== Mus musculus TNFAIP3-interacting protein 3 (Tnip3) [A0A1D5RLN9] ==

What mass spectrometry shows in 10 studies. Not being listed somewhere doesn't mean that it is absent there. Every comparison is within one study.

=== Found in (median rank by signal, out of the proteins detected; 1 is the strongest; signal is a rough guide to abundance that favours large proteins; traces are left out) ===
  bone marrow-derived macrophages: no. 4000 of 6200 (3 studies, 2300 to 4800)
  CD8+ T cells: no. 4200 of 6800 (1 study)

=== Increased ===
  splenic CD23+ B cells from mice, purified and stimulated in vitro; TLR9 ligand added vs none, in wild-type B cells stimulated with anti-IgM and anti-CD40: 9× (n=4)
  splenic CD23+ B cells from mice, purified and stimulated in vitro; TLR9 ligand added vs none, in Rock1 knockout B cells stimulated with anti-IgM and anti-CD40: 8.6× (n=4)
  CD8 T cells sorted from lymph nodes of P14 TCR-transgenic mice after in vitro peptide stimulation; PD184352 (2 uM) vs no inhibitor, both GP33-stimulated for 24 h: 2.8× (n=3)
  immortalized adult-derived mouse microglial (IMG) cells; LPS (24 h) vs untreated, in wild type cells: 4.9× (n=3)
  RAW264.7-Dox-Cas9 mouse macrophage cells with Cas9 induced by doxycycline; Psmb7 knockout vs ROSA control knockout, both stimulated with LPS: 1.9× (n=3)
  RAW264.7-Dox-Cas9 mouse macrophage cells with Cas9 induced by doxycycline; LPS vs untreated, in ROSA control knockout cells: 1.6× (n=3)

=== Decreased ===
  primary CD4+ T cells from mice transduced with a Foxk1 vector vs primary CD4+ T cells from mice transduced with an empty vector; FOXK1 overexpression vs empty vector, both activated with CD3/CD28 for 24 h: 2× (n=4)
  primary CD4+ T cells from mice transduced with a Foxk1 vector vs primary CD4+ T cells from mice transduced with an empty vector; FOXK1 overexpression vs empty vector, both activated with CD3/CD28 for 48 h: 2.8× (n=4)
  Lin-negative leukemia stem cells sorted from spleens of leukemic mice; Slc6a6 (TauT) knockout vs wild type: 3.5× (n=5)
  macrophages differentiated in culture from mouse Hoxb8 progenitors with M-CSF; poly(I:C) (10 µg/ml, 24 h) vs untrained: 1.7× (n=4)